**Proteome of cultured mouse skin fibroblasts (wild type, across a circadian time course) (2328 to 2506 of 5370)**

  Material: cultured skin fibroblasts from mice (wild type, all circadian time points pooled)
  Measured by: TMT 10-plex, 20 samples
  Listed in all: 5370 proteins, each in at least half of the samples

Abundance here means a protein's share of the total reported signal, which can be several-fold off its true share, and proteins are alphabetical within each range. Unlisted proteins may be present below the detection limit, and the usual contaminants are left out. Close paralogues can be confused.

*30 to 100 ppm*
Aaas (Aladin); Aamdc (Mth938 domain-containing protein); Abhd12 (Lysophosphatidylserine lipase ABHD12); Abi1 (Abl interactor 1); Acbd3 (Golgi resident protein GCP60); Acot2/Acot1 (Acyl-coenzyme A thioesterase 2, mitochondrial); Ada (Adenosine deaminase); Adam9 (Disintegrin and metalloproteinase domain-containing protein 9); Agk (Acylglycerol kinase, mitochondrial); Agpat4 (1-acyl-sn-glycerol-3-phosphate acyltransferase delta); Agps (Alkyldihydroxyacetonephosphate synthase, peroxisomal); Akr1b10 (MCG142264, isoform CRA_a); Aldh16a1 (Aldehyde dehydrogenase family 16 member A1); Ankrd17 (Ankyrin repeat domain-containing protein 17).
Ano10 (Anoctamin-10); Ap3s1 (AP-3 complex subunit sigma-1); Apbb1ip (Amyloid beta A4 precursor protein-binding family B member 1-interacting protein); Arhgef2 (Rho guanine nucleotide exchange factor 2); Asrgl1 (Isoaspartyl peptidase/L-asparaginase); Baiap2l1 (BAR/IMD domain-containing adapter protein 2-like 1); Bmp1 (Bone morphogenetic protein 1); Bphl (Serine hydrolase BPHL); Bpnt2 (Golgi-resident adenosine 3',5'-bisphosphate 3'-phosphatase); Bysl (Bystin); Casp12 (Caspase-12); Ccdc124 (Coiled-coil domain-containing protein 124); Cdk4 (Cyclin-dependent kinase 4); Cercam (Inactive glycosyltransferase 25 family member 3).
Cetn2 (Centrin-2); Ciao1 (Probable cytosolic iron-sulfur protein assembly protein CIAO1); Cnot3 (CCR4-NOT transcription complex subunit 3); Commd3 (COMM domain-containing protein 3); Commd6 (COMM domain-containing protein 6); Copz2 (Coatomer subunit zeta-2); Coro7 (Coronin-7); Crocc (Rootletin); Cryzl1 (Quinone oxidoreductase-like protein 1); Csad (Cysteine sulfinic acid decarboxylase); Cul4a (Cullin-4A); Czib (CXXC motif containing zinc binding protein); Ddi2 (Protein DDI1 homolog 2); Derl1 (Derlin-1).
Dido1 (Death-inducer obliterator 1); Dis3 (Exosome complex exonuclease RRP44); Dohh (Deoxyhypusine hydroxylase); Dok1 (Docking protein 1); Dvl2 (Segment polarity protein dishevelled homolog DVL-2); Dynlrb1 (Dynein light chain roadblock-type 1); Echdc1 (Ethylmalonyl-CoA decarboxylase); Ecm1 (Extracellular matrix protein 1); Eif4a2 (Eukaryotic initiation factor 4A-II); Epn1 (Epsin-1); Ermp1 (Endoplasmic reticulum metallopeptidase 1); Flcn (Folliculin); Flrt2 (Leucine-rich repeat transmembrane protein FLRT2); Fmo1 (Flavin-containing monooxygenase 1).
Gcdh (Glutaryl-CoA dehydrogenase, mitochondrial); Get4 (Golgi to ER traffic protein 4 homolog); Ghitm (Growth hormone-inducible transmembrane protein); Gid8 (Glucose-induced degradation protein 8 homolog); Glrx5 (Glutaredoxin-related protein 5, mitochondrial); Gys1 (Glycogen [starch] synthase, muscle); H2-K1 (H-2 class I histocompatibility antigen, K-B alpha chain); Hacd3 (Very-long-chain (3R)-3-hydroxyacyl-CoA dehydratase 3); Hnrnph3 (MCG11326, isoform CRA_b); Homer3 (Homer protein homolog 3); Hspa12a (Heat shock 70 kDa protein 12A); Hspa13 (Heat shock 70 kDa protein 13); Hspa14 (Heat shock 70 kDa protein 14); Ints1 (Integrator complex subunit 1).
Kif1c (Kinesin-like protein KIF1C); Kpna2 (Importin subunit alpha-1); L3hypdh (Trans-L-3-hydroxyproline dehydratase); Lactb2 (Endoribonuclease LACTB2); Lancl1 (Glutathione S-transferase LANCL1); Larp7 (La-related protein 7); Lpcat3 (Lysophospholipid acyltransferase 5); Ltbp4 (Latent-transforming growth factor beta-binding protein 4); Man1b1 (Endoplasmic reticulum mannosyl-oligosaccharide 1,2-alpha-mannosidase); Map6 (Microtubule-associated protein 6); Mapk14 (Mitogen-activated protein kinase 14); Mapk9/Mapk10 (Mitogen-activated protein kinase 9); Mfge8 (Lactadherin); Mob1a/Mob1b (MOB kinase activator 1A).
Mospd2 (Motile sperm domain-containing protein 2); Mroh1 (Maestro heat-like repeat-containing protein family member 1); Mrps26 (Small ribosomal subunit protein mS26); Msrb3 (Methionine-R-sulfoxide reductase B3, mitochondrial); Msto1 (Protein misato homolog 1); Mthfd2 (Bifunctional methylenetetrahydrofolate dehydrogenase/cyclohydrolase, mitochondrial); Nae1 (NEDD8-activating enzyme E1 regulatory subunit); Ncaph (Condensin complex subunit 2); Ncs1 (Neuronal calcium sensor 1); Ndufa4l2 (NADH dehydrogenase [ubiquinone] 1 alpha subcomplex subunit 4-like 2); Neo1 (Neogenin); Nfia (Nuclear factor 1 A-type); Nfu1 (NFU1 iron-sulfur cluster scaffold homolog, mitochondrial); Nop16 (Nucleolar protein 16).
Nova2/Nova1 (RNA-binding protein Nova-2); Nudcd3 (NudC domain-containing protein 3); Nudt5 (ADP-sugar pyrophosphatase); Nup37 (Nucleoporin Nup37); Nup50 (Nuclear pore complex protein Nup50); Nup85 (Nuclear pore complex protein Nup85); Ociad1 (OCIA domain-containing protein 1); Pdlim2 (PDZ and LIM domain protein 2); Pds5a (Sister chromatid cohesion protein PDS5 homolog A); Pfdn4 (Prefoldin subunit 4); Pkhd1l1 (Fibrocystin-L); Pmpca (Mitochondrial-processing peptidase subunit alpha); Pnpt1 (Polyribonucleotide nucleotidyltransferase 1, mitochondrial); Polr2c (DNA-directed RNA polymerase II subunit RPB3).
Ppp1cc (Serine/threonine-protein phosphatase PP1-gamma catalytic subunit); Ppp1r12b (Protein phosphatase 1 regulatory subunit 12B); Ppp1r18 (Phostensin); Prkaca (cAMP-dependent protein kinase catalytic subunit alpha); Psmg1 (Proteasome assembly chaperone 1); Ptges2 (Prostaglandin E synthase 2); Ptprk (Receptor-type tyrosine-protein phosphatase kappa); Pxdn (Peroxidasin homolog); Rab32 (Ras-related protein Rab-32); Rab34 (Ras-related protein Rab-34); Rab3gap1 (Rab3 GTPase-activating protein catalytic subunit); Rasa3 (Ras GTPase-activating protein 3); Rbm10 (RNA-binding protein 10); Rhot1 (Mitochondrial Rho GTPase 1).
Rnase4 (Ribonuclease 4); Rnps1 (RNA-binding protein with serine-rich domain 1); Rpl29 (Large ribosomal subunit protein eL29); Rragc (Ras-related GTP-binding protein C); Rwdd4 (RWD domain-containing protein 4); Saa3 (Serum amyloid A-3 protein); Sbf1 (Myotubularin-related protein 5); Sephs1 (Selenide, water dikinase 1); Serpinb8 (Serpin B8); Sf3a2 (Splicing factor 3A subunit 2); Sfrp1 (Secreted frizzled-related protein 1); Sgpp1 (Sphingosine-1-phosphate phosphatase 1); Sil1 (Nucleotide exchange factor SIL1); Smarcd2 (SWI/SNF-related matrix-associated actin-dependent regulator of chromatin subfamily D member 2).
Smndc1 (Survival of motor neuron-related-splicing factor 30); Snap29 (Synaptosomal-associated protein 29); Snrnp40 (U5 small nuclear ribonucleoprotein 40 kDa protein); Snrpa (U1 small nuclear ribonucleoprotein A); Soat1 (Sterol O-acyltransferase 1); Specc1 (Cytospin-B); Srpra (Signal recognition particle receptor subunit alpha); Stk39 (STE20/SPS1-related proline-alanine-rich protein kinase); Stxbp2 (Syntaxin-binding protein 2); Supt4h1b/Supt4h1a (Transcription elongation factor SPT4-B); Tanc2 (Protein TANC2); Tap1 (Antigen peptide transporter 1); Tax1bp1 (Tax1-binding protein 1 homolog); Tbl2 (Transducin beta-like protein 2).
Timm50 (Mitochondrial import inner membrane translocase subunit TIM50); Timm8b (Mitochondrial import inner membrane translocase subunit Tim8 B); Tmem205 (Transmembrane protein 205); Tmem87a (Transmembrane protein 87A); Tnrc6b (Trinucleotide repeat-containing gene 6B protein); Tomm40 (Mitochondrial import receptor subunit TOM40 homolog); Tor1aip2 (Torsin-1A-interacting protein 2); Trappc11 (Trafficking protein particle complex subunit 11); Trappc8 (Protein Trappc8); Tsnax (Translin-associated protein X); Tspan6 (Tetraspanin-6); Ttc38 (Tetratricopeptide repeat protein 38); Uap1 (UDP-N-acetylhexosamine pyrophosphorylase); Ubap2 (Ubiquitin-associated protein 2).
Ube2d3/Ube2d2 (Ubiquitin-conjugating enzyme E2 D3); Ubxn4 (UBX domain-containing protein 4); Ufc1 (Ubiquitin-fold modifier-conjugating enzyme 1); Usp8 (Ubiquitin carboxyl-terminal hydrolase 8); Vamp3 (Vesicle-associated membrane protein 3); Vamp7 (Vesicle-associated membrane protein 7); Vasn (Vasorin); Vps36 (Vacuolar protein-sorting-associated protein 36); Vps52 (Vacuolar protein sorting-associated protein 52 homolog); Xpot (Exportin-T); Znf532 (Zinc finger protein 532).